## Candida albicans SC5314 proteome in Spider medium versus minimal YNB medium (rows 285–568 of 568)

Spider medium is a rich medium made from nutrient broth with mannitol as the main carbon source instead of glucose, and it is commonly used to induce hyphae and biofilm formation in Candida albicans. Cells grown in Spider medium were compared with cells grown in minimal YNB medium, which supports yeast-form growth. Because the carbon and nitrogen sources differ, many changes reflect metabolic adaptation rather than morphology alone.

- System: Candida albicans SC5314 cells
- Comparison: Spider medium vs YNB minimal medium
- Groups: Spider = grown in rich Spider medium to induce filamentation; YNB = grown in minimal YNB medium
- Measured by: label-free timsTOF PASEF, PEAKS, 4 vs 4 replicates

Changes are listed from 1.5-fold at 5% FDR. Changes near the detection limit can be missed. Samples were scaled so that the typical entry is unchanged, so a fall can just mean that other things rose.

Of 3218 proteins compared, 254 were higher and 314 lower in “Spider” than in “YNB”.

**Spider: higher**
- orf19.7196 (Proteinase B): 2.3×, 4/4 agree
- orf19.14160 (Protein kinase domain-containing protein): 2.3×, 4/4 agree
- UTP15 (SnoRNA-binding rRNA-processing protein): 2.3×, 4/4 agree
- GIN4 (Serine/threonine-protein kinase GIN4): 2.3×, 4/4 agree
- orf19.12910 (DUF202 domain-containing protein): 2.3×, 4/4 agree
- SEC8 (Exocyst complex component Sec8): 2.3×, 4/4 agree
- PTK2 (Protein kinase): 2.3×, 4/4 agree
- RTT102 (Anaphase-promoting complex subunit 13): 2.2×, 4/4 agree
- SLR1 (Slr1p): 2.2×, 4/4 agree
- EPT1 (Bifunctional diacylglycerol cholinephosphotransferase/ethanolaminephosphotransferase): 2.2×, 4/4 agree
- orf19.10730 (Metallophos domain-containing protein): 2.2×, 4/4 agree
- orf19.13567 (Kinesin motor domain-containing protein): 2.2×, 4/4 agree
- OCH1 (Initiation-specific alpha-1,6-mannosyltransferase): 2.2×, 4/4 agree
- orf19.11543 (DUF218 domain-containing protein): 2.2×, 4/4 agree
- CYT1 (Cytochrome b-c1 complex catalytic subunit, mitochondrial): 2.2×, 4/4 agree
- orf19.7437 (Acetyltransferase): 2.2×, 4/4 agree
- SAP5 (Secreted aspartic protease 5): 2.2×, 4/4 agree
- SMF3 (Putative divalent metal ion transporter): 2.2×, 4/4 agree
- COX2 (Cytochrome c oxidase subunit 2): 2.2×, 4/4 agree
- orf19.8858 (N-acetyltransferase domain-containing protein): 2.2×, 4/4 agree
- orf19.11280 (Reticulon-like protein): 2.1×, 4/4 agree
- CPR6 (Peptidyl-prolyl cis-trans isomerase D): 2.1×, 4/4 agree
- orf19.6916 (Protein ATP11, mitochondrial): 2.1×, 4/4 agree
- URK1 (Uridine kinase): 2.1×, 4/4 agree
- orf19.6923.1 (Transmembrane protein): 2.1×, 4/4 agree
- orf19.12051 (Exosome non-catalytic core subunit): 2.1×, 4/4 agree
- PNG1 (Peptide-N(4)-(N-acetyl-beta-glucosaminyl)asparagine amidase): 2.1×, 4/4 agree
- orf19.11968 (rRNA-processing protein EBP2): 2.1×, 4/4 agree
- BUB3 (Bub3p): 2.1×, 4/4 agree
- orf19.11496 (AMP-binding domain-containing protein): 2.1×, 4/4 agree
- orf19.8577 (Uncharacterized protein): 2.1×, 4/4 agree
- orf19.12703 (Putative alanine--tRNA ligase): 2.1×, 4/4 agree
- TUB2 (Tubulin beta chain): 2.1×, 4/4 agree
- ERV25 (Endoplasmic reticulum vesicle protein 25): 2.1×, 4/4 agree
- MNN9 (Mannan polymerase complex subunit MNN9): 2.1×, 4/4 agree
- orf19.10747 (HECT-type E3 ubiquitin transferase): 2.1×, 4/4 agree
- GZF3 (Transcriptional regulator GZF3): 2×, 4/4 agree
- TUB1 (Tubulin alpha chain): 2×, 4/4 agree
- CDR1 (Pleiotropic ABC efflux transporter of multiple drugs CDR1): 2×, 4/4 agree
- orf19.9177 (Kri1_C domain-containing protein): 2×, 4/4 agree
- EXG2 (Glucan 1,3-beta-glucosidase 2): 2×, 4/4 agree
- orf19.7330 (TENA_THI-4 domain-containing protein): 2×, 4/4 agree
- NOP12 (Nucleolar protein 12): 2×, 4/4 agree
- UTP18 (Utp18p): 2×, 4/4 agree
- orf19.7552 (Small-subunit processome): 2×, 4/4 agree
- orf19.8722 (Phytanoyl-CoA dioxygenase): 2×, 4/4 agree
- orf19.9526 (Cvb1 protein): 2×, 4/4 agree
- orf19.5006.2 (SNAP receptor): 2×, 4/4 agree
- PIN3 (Pin3p): 2×, 4/4 agree
- CIC1 (Cic1p): 2×, 4/4 agree
- CBR1 (NADH-cytochrome b5 reductase 1): 2×, 4/4 agree
- DPM1 (Dolichol-phosphate mannosyltransferase subunit 1): 2×, 4/4 agree
- ALO1 (D-arabinono-1,4-lactone oxidase): 1.9×, 4/4 agree
- PMT2 (Dolichyl-phosphate-mannose--protein mannosyltransferase 2): 1.9×, 4/4 agree
- SNU114 (U5 snRNP GTPase): 1.9×, 4/4 agree
- NUO2 (NADH-ubiquinone oxidoreductase subunit NUO2): 1.9×, 4/4 agree
- CDC10 (Cell division control protein 10): 1.9×, 4/4 agree
- orf19.6189 (Chalcone_isomerase domain-containing protein): 1.9×, 4/4 agree
- FESUR1 (Fesur1p): 1.9×, 4/4 agree
- NSA2 (Ribosome biogenesis protein NSA2): 1.9×, 4/4 agree
- GCV2 (Glycine cleavage system P protein): 1.9×, 4/4 agree
- ERG11 (Lanosterol 14-alpha demethylase): 1.9×, 4/4 agree
- orf19.12091 (Putative tubulin tyrosine ligase): 1.9×, 4/4 agree
- GGA2 (Phosphatidylinositol 4-phosphate-binding protein): 1.9×, 4/4 agree
- CLU1 (Clustered mitochondria protein homolog): 1.9×, 4/4 agree
- ADE13 (Adenylosuccinate lyase): 1.9×, 4/4 agree
- orf19.9889 (Tricalbin): 1.8×, 4/4 agree
- RPL25 (Large ribosomal subunit protein uL23): 1.8×, 4/4 agree
- orf19.11335 (Serine/threonine protein kinase): 1.8×, 4/4 agree
- SDH12 (Succinate dehydrogenase [ubiquinone] flavoprotein subunit, mitochondrial): 1.8×, 4/4 agree
- YNK1 (Nucleoside diphosphate kinase): 1.8×, 4/4 agree
- CDC3 (Septin): 1.8×, 4/4 agree
- orf19.8800 (Phosphatidylinositol-binding protein): 1.8×, 4/4 agree
- orf19.9797 (DUF1682-domain-containing protein): 1.8×, 4/4 agree
- BCP1 (Protein BCP1): 1.8×, 4/4 agree
- OST1 (Dolichyl-diphosphooligosaccharide--protein glycosyltransferase subunit 1): 1.8×, 4/4 agree
- HSP90 (Heat shock protein 90 homolog): 1.8×, 4/4 agree
- NUP84 (Nuclear pore complex protein): 1.8×, 4/4 agree
- KGD1 (oxoglutarate dehydrogenase (succinyl-transferring)): 1.8×, 4/4 agree
- RPA190 (DNA-directed RNA polymerase subunit): 1.8×, 4/4 agree
- orf19.11466 (PhoD_2 domain-containing protein): 1.7×, 4/4 agree
- COX4 (Cytochrome c oxidase subunit IV): 1.7×, 4/4 agree
- PWP1 (rRNA-processing protein): 1.7×, 4/4 agree
- STT3 (dolichyl-diphosphooligosaccharide--protein glycotransferase): 1.7×, 4/4 agree
- ATP3 (ATP synthase subunit gamma): 1.7×, 4/4 agree
- FPR3 (FK506-binding protein 3): 1.7×, 4/4 agree
- MED1 (Mediator of RNA polymerase II transcription subunit 1): 1.7×, 4/4 agree
- COX5 (Cytochrome c oxidase subunit Va): 1.7×, 4/4 agree
- AAT22 (Aspartate aminotransferase): 1.7×, 4/4 agree
- SPT6 (Transcription elongation factor SPT6): 1.7×, 4/4 agree
- PMA1 (Plasma membrane ATPase): 1.7×, 4/4 agree
- PET9 (ADP/ATP translocase): 1.7×, 4/4 agree
- ACO1 (Aconitate hydratase, mitochondrial): 1.7×, 4/4 agree
- CYC1 (Cytochrome c): 1.7×, 4/4 agree
- orf19.12746 (Vigilin): 1.6×, 4/4 agree
- orf19.11477 (Dolichyl-diphosphooligosaccharide--protein glycotransferase): 1.6×, 4/4 agree
- ELF1 (Elf1p): 1.6×, 4/4 agree
- ERG6 (Sterol 24-C-methyltransferase): 1.6×, 4/4 agree
- SFH5 (Phosphatidylinositol transfer protein SFH5): 1.6×, 4/4 agree
- SEC23 (Protein transport protein SEC23): 1.6×, 4/4 agree
- YDJ1 (Type I HSP40 co-chaperone): 1.6×, 4/4 agree
- orf19.1082.1 (Cytochrome c oxidase subunit): 1.6×, 4/4 agree
- DNM1 (Dynamin-related GTPase): 1.6×, 4/4 agree
- PBS2 (Mitogen-activated protein kinase kinase): 1.6×, 4/4 agree
- RPA135 (DNA-directed RNA polymerase subunit beta): 1.5×, 4/4 agree
- orf19.14096 (Signal recognition particle subunit SRP68): 1.5×, 4/4 agree
- EFB1 (Translation elongation factor 1 subunit beta): 1.5×, 4/4 agree
- LAG1 (Sphingosine N-acyltransferase): 1.5×, 4/4 agree
- AAT1 (Aspartate transaminase): 1.5×, 4/4 agree
- PHM7 (Phm7p): 1.5×, 4/4 agree
- FUN12 (Eukaryotic translation initiation factor 5B): 1.5×, 4/4 agree
- SUI3 (Translation initiation factor eIF2 subunit beta): 1.5×, 4/4 agree

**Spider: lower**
- orf19.4123 (THO complex subunit 2): 2.6×, 4/4 agree
- BLP1 (Blood-induced peptide 1): 2.6×, 4/4 agree
- BNA1 (3-hydroxyanthranilate 3,4-dioxygenase): 2.6×, 4/4 agree
- LAT1 (Acetyltransferase component of pyruvate dehydrogenase complex): 2.5×, 4/4 agree
- PMI1 (Mannose-6-phosphate isomerase): 2.5×, 4/4 agree
- HIS5 (Imidazole acetol-phosphate transaminase): 2.5×, 4/4 agree
- PDE2 (Phosphodiesterase): 2.5×, 4/4 agree
- orf19.9446 (Putative carboxylic ester hydrolase): 2.5×, 4/4 agree
- GLX3 (Glyoxalase 3): 2.5×, 4/4 agree
- orf19.10820 (YKR005Cp-like protein): 2.5×, 3/3 agree
- OFR1 (Ofr1p): 2.5×, 4/4 agree
- orf19.5597.1 (ATP synthase subunit epsilon, mitochondrial): 2.5×, 4/4 agree
- PDX3 (pyridoxal 5'-phosphate synthase): 2.5×, 4/4 agree
- HIS1 (ATP phosphoribosyltransferase): 2.5×, 4/4 agree
- MET16 (Phosphoadenylyl-sulfate reductase (Thioredoxin)): 2.5×, 4/4 agree
- NIT3 (Putative hydrolase): 2.5×, 4/4 agree
- LYS2 (Alpha-aminoadipate reductase): 2.5×, 4/4 agree
- GLO1 (Lactoylglutathione lyase): 2.4×, 4/4 agree
- orf19.12425 (Spermine synthase): 2.4×, 4/4 agree
- ILV3 (dihydroxy-acid dehydratase): 2.4×, 4/4 agree
- PFK2 (ATP-dependent 6-phosphofructokinase): 2.4×, 4/4 agree
- CPA1 (Carbamoyl phosphate synthase arginine-specific small chain): 2.4×, 4/4 agree
- MET10 (Sulfite reductase subunit alpha): 2.4×, 4/4 agree
- HIS4 (Histidine biosynthesis trifunctional protein): 2.4×, 4/4 agree
- LAP41 (Metalloaminopeptidase): 2.4×, 4/4 agree
- orf19.8859 (Prefoldin subunit 4): 2.3×, 4/4 agree
- COI1 (Coi1p): 2.3×, 4/4 agree
- BLM3 (Blm3p): 2.3×, 4/4 agree
- orf19.8973 (Cu/Pi carrier): 2.3×, 4/4 agree
- orf19.9882 (Selenoprotein O): 2.3×, 4/4 agree
- PYC2 (Pyruvate carboxylase): 2.3×, 4/4 agree
- THR1 (Homoserine kinase): 2.3×, 4/4 agree
- orf19.4530.1 (AMPK1_CBM domain-containing protein): 2.3×, 4/4 agree
- orf19.11404 (Nucleotidase): 2.3×, 4/4 agree
- ZWF1 (Glucose-6-phosphate 1-dehydrogenase): 2.3×, 4/4 agree
- CYM1 (Presequence protease, mitochondrial): 2.3×, 4/4 agree
- orf19.11851 (Riboflavin kinase): 2.2×, 4/4 agree
- FOX2 (Bifunctional hydroxyacyl-CoA dehydrogenase/enoyl-CoA hydratase): 2.2×, 4/4 agree
- GPD1 (Glycerol-3-phosphate dehydrogenase): 2.2×, 4/4 agree
- orf19.6901 (5'-(N(7)-methyl 5'-triphosphoguanosine)-(mRNA) diphosphatase): 2.2×, 4/4 agree
- ADO1 (Adenosine kinase): 2.2×, 4/4 agree
- orf19.13912 (Transcription factor TFIIIC subunit): 2.2×, 4/4 agree
- SMP2 (Phosphatidate phosphatase): 2.2×, 4/4 agree
- ECM1 (Ecm1p): 2.2×, 4/4 agree
- CSH1 (Csh1p): 2.2×, 4/4 agree
- BGL2 (Glucan 1,3-beta-glucosidase BGL2): 2.2×, 4/4 agree
- HOM6 (Homoserine dehydrogenase): 2.2×, 4/4 agree
- DUT1 (Deoxyuridine 5'-triphosphate nucleotidohydrolase): 2.2×, 4/4 agree
- SEC14 (SEC14 cytosolic factor): 2.2×, 4/4 agree
- orf19.4952.1 (peptidylprolyl isomerase): 2.2×, 4/4 agree
- orf19.9595 (AMMECR1 domain-containing protein): 2.2×, 4/4 agree
- orf19.8056 (THO complex subunit 1): 2.1×, 4/4 agree
- ILV1 (Threonine dehydratase): 2.1×, 4/4 agree
- PDA1 (Pyruvate dehydrogenase E1 component subunit alpha): 2.1×, 4/4 agree
- ARO2 (Chorismate synthase): 2.1×, 4/4 agree
- SPT7 (SAGA histone acetyltransferase complex subunit): 2.1×, 4/4 agree
- TRM61 (tRNA (adenine(58)-N(1))-methyltransferase catalytic subunit TRM61): 2.1×, 4/4 agree
- NRP1 (Nrp1p): 2.1×, 4/4 agree
- orf19.7269 (Polyamine acetyltransferase): 2.1×, 4/4 agree
- ARO4 (Phospho-2-dehydro-3-deoxyheptonate aldolase, tyrosine-inhibited): 2.1×, 4/4 agree
- APR1 (Proteinase A): 2.1×, 4/4 agree
- ILV2 (Acetolactate synthase): 2.1×, 4/4 agree
- orf19.10636 (Methionine aminopeptidase): 2.1×, 4/4 agree
- HAM1 (Inosine triphosphate pyrophosphatase): 2.1×, 4/4 agree
- GPM1 (Phosphoglycerate mutase): 2.1×, 4/4 agree
- PDC11 (Pyruvate decarboxylase): 2.1×, 4/4 agree
- PRE1 (Proteasome subunit beta): 2.1×, 4/4 agree
- HOM2 (Aspartate-semialdehyde dehydrogenase): 2.1×, 4/4 agree
- RPT6 (Proteasome regulatory particle base subunit): 2×, 4/4 agree
- PRE4 (Proteasome subunit beta): 2×, 4/4 agree
- orf19.12293 (Replication factor A protein 3): 2×, 4/4 agree
- DUR1:2 (Bifunctional urea carboxylase/allophanate hydrolase): 2×, 4/4 agree
- orf19.7263 (Putative Xaa-Pro dipeptidase): 2×, 4/4 agree
- GND1 (6-phosphogluconate dehydrogenase, decarboxylating): 2×, 4/4 agree
- GLO2 (hydroxyacylglutathione hydrolase): 2×, 4/4 agree
- VPS4 (Vacuolar protein sorting-associated protein 4): 2×, 4/4 agree
- MXR1 (peptide-methionine (S)-S-oxide reductase): 2×, 4/4 agree
- STR2 (Cystathionine gamma-synthase): 2×, 4/4 agree
- MTR10 (Mtr10p): 2×, 4/4 agree
- PGI1 (Glucose-6-phosphate isomerase): 2×, 4/4 agree
- BPL1 (Biotin--[acetyl-CoA-carboxylase] ligase): 1.9×, 4/4 agree
- TFS1 (Tfs1p): 1.9×, 4/4 agree
- orf19.11995 (Gluconokinase): 1.9×, 4/4 agree
- FAS1 (Fatty acid synthase subunit beta): 1.9×, 4/4 agree
- ALT1 (alanine transaminase): 1.9×, 4/4 agree
- ADI1 (Acireductone dioxygenase): 1.9×, 4/4 agree
- orf19.2125 (CipC protein): 1.9×, 4/4 agree
- GLK1 (Phosphotransferase): 1.9×, 4/4 agree
- RPN12 (Proteasome regulatory particle lid subunit): 1.9×, 4/4 agree
- orf19.8334 (Septicolysin): 1.9×, 4/4 agree
- GCD6 (Translation initiation factor eIF2B subunit epsilon): 1.9×, 4/4 agree
- PST2 (NAD(P)H quinone oxidoreductase PST2): 1.9×, 4/4 agree
- MET3 (Sulfate adenylyltransferase): 1.9×, 4/4 agree
- HGT6 (Hexose transporter): 1.9×, 4/4 agree
- orf19.9351 (PI31_Prot_C domain-containing protein): 1.9×, 4/4 agree
- TDH3 (Glyceraldehyde-3-phosphate dehydrogenase): 1.9×, 4/4 agree
- SVF1 (Ceramide-binding protein SVF1): 1.9×, 4/4 agree
- orf19.8332 (Programmed cell death protein 5): 1.9×, 4/4 agree
- TRA1 (Histone acetyltransferase): 1.9×, 4/4 agree
- RAD23 (UV excision repair protein RAD23): 1.9×, 4/4 agree
- ARG8 (Acetylornithine aminotransferase, mitochondrial): 1.9×, 4/4 agree
- orf19.7069 (N-terminal protein methyltransferase): 1.9×, 4/4 agree
- PFK1 (ATP-dependent 6-phosphofructokinase): 1.9×, 4/4 agree
- orf19.9899 (Thiosulfate sulfurtransferase): 1.9×, 4/4 agree
- MIS12 (Mis12p): 1.8×, 4/4 agree
- ARO1 (Pentafunctional AROM polypeptide): 1.8×, 4/4 agree
- NAN1 (Nan1p): 1.8×, 4/4 agree
- CDC19 (Pyruvate kinase): 1.8×, 4/4 agree
- PGK1 (Phosphoglycerate kinase): 1.8×, 4/4 agree
- HAT2 (Histone acetyltransferase type B subunit 2): 1.8×, 4/4 agree
- PRO2 (glutamate-5-semialdehyde dehydrogenase): 1.8×, 4/4 agree
- GUK1 (guanylate kinase): 1.8×, 4/4 agree
- orf19.12751 (Acyl-coenzyme A thioesterase 9, mitochondrial): 1.8×, 4/4 agree
- orf19.12715 (CoA_binding domain-containing protein): 1.8×, 4/4 agree
- MRF1 (enoyl-[acyl-carrier-protein] reductase): 1.8×, 4/4 agree
- orf19.10946 (Oxidored_FMN domain-containing protein): 1.8×, 4/4 agree
- MLS1 (Malate synthase): 1.8×, 4/4 agree
- ASR1 (Asr1p): 1.8×, 4/4 agree
- orf19.6596 (S-formylglutathione hydrolase): 1.8×, 4/4 agree
- MCI4 (NADH dehydrogenase [ubiquinone] 1 alpha subcomplex subunit MCI4): 1.8×, 4/4 agree
- orf19.10441 (PH domain-containing protein): 1.8×, 4/4 agree
- ILV5 (Ketol-acid reductoisomerase, mitochondrial): 1.8×, 4/4 agree
- orf19.11670 (ADF-H domain-containing protein): 1.8×, 4/4 agree
- IFU5 (Ifu5p): 1.8×, 4/4 agree
- TPI1 (Triosephosphate isomerase): 1.8×, 4/4 agree
- orf19.12625 (ATP synthase-coupling factor 6, mitochondrial): 1.8×, 4/4 agree
- SER1 (Phosphoserine aminotransferase): 1.7×, 4/4 agree
- RNR1 (Ribonucleoside-diphosphate reductase): 1.7×, 4/4 agree
- orf19.9501 (Glucose-6-phosphate 1-epimerase): 1.7×, 4/4 agree
- orf19.11957 (Aldo_ket_red domain-containing protein): 1.7×, 4/4 agree
- orf19.7522 (Aminotran_1_2 domain-containing protein): 1.7×, 4/4 agree
- MIS11 (Trifunctional formate-tetrahydrofolate ligase/methenyltetrahydrofolate cyclohydrolase/methylenetetrahydrofolate dehydrogenase): 1.7×, 4/4 agree
- PIM1 (Lon protease homolog, mitochondrial): 1.7×, 4/4 agree
- PRO1 (Glutamate 5-kinase): 1.7×, 4/4 agree
- orf19.9035 (Glutamine-dependent NAD(+) synthetase): 1.7×, 4/4 agree
- CIP1 (Cip1p): 1.7×, 4/4 agree
- GLC3 (1,4-alpha-glucan-branching enzyme): 1.7×, 4/4 agree
- orf19.7357 (Phosphopantothenate--cysteine ligase): 1.7×, 4/4 agree
- OSH3 (Oxysterol-binding protein related protein): 1.7×, 4/4 agree
- ENO1 (Enolase 1): 1.7×, 4/4 agree
- orf19.6612 (Probable electron transfer flavoprotein subunit beta): 1.7×, 4/4 agree
- RPN9 (Proteasome regulatory particle lid subunit): 1.7×, 4/4 agree
- orf19.12313 (E3 ubiquitin protein ligase): 1.7×, 4/4 agree
- orf19.14101 (Putative phosphomutase): 1.7×, 4/4 agree
- orf19.11414 (RRM domain-containing protein): 1.7×, 4/4 agree
- VIP1 (Inositol hexakisphosphate and diphosphoinositol-pentakisphosphate kinase): 1.7×, 4/4 agree
- RPF1 (rRNA-binding ribosome biosynthesis protein): 1.7×, 4/4 agree
- FAS2 (Fatty acid synthase subunit alpha): 1.7×, 4/4 agree
- TPS2 (Trehalose-phosphatase): 1.7×, 4/4 agree
- TIF6 (Eukaryotic translation initiation factor 6): 1.7×, 4/4 agree
- orf19.8222 (NMT1 domain-containing protein): 1.7×, 4/4 agree
- SRG1 (HAD-superfamily hydrolase): 1.7×, 4/4 agree
- orf19.13487 (Aldehyde dehydrogenase): 1.7×, 4/4 agree
- ACC1 (Acetyl-CoA carboxylase): 1.6×, 4/4 agree
- THR4 (threonine synthase): 1.6×, 4/4 agree
- GAD1 (Glutamate decarboxylase): 1.6×, 4/4 agree
- orf19.7499 (Nicotinamide-nucleotide adenylyltransferase): 1.6×, 4/4 agree
- orf19.13110 (D-arabinose 1-dehydrogenase (NAD(P)(+))): 1.6×, 4/4 agree
- LYS1 (Saccharopine dehydrogenase [NAD(+), L-lysine-forming]): 1.6×, 4/4 agree
- SAC6 (Fimbrin): 1.6×, 4/4 agree
- CYP1 (Peptidyl-prolyl cis-trans isomerase): 1.6×, 4/4 agree
- MNN26 (Alpha-1,2-mannosyltransferase MNN26): 1.6×, 4/4 agree
- RPN5 (Proteasome regulatory particle lid subunit): 1.6×, 4/4 agree
- RPN7 (Proteasome regulatory particle lid subunit): 1.6×, 4/4 agree
- DOG1 (2-deoxyglucose-6-phosphatase): 1.6×, 4/4 agree
- PRX1 (Thioredoxin peroxidase): 1.5×, 4/4 agree
- RPT5 (Proteasome regulatory particle base subunit): 1.5×, 4/4 agree
- HMO1 (Transcriptional regulator HMO1): 1.5×, 4/4 agree
- AMS1 (Alpha-mannosidase): 1.5×, 4/4 agree
- orf19.8300 (Serine-rich adhesin for platelets): 1.5×, 4/4 agree
- LEU42 (2-isopropylmalate synthase): 1.5×, 4/4 agree
- SER33 (phosphoglycerate dehydrogenase): 1.5×, 4/4 agree